== bip2 in Drosophila melanogaster [Q9V4D4] ==

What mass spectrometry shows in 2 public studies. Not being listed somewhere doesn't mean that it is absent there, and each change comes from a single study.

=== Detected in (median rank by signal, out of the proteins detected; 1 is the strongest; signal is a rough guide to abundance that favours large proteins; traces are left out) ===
• testis [no. 3900 of 5700 (1 study)]

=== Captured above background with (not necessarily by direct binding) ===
• nuclear extracts of Drosophila S2 cells | hangover-FLAG anti-FLAG IP vs untagged control anti-FLAG IP | 4.9x (n=3)
• nuclear extracts of Drosophila S2 cells | hangover-GFP anti-GFP IP vs untagged control anti-GFP IP | 3.6x (n=3)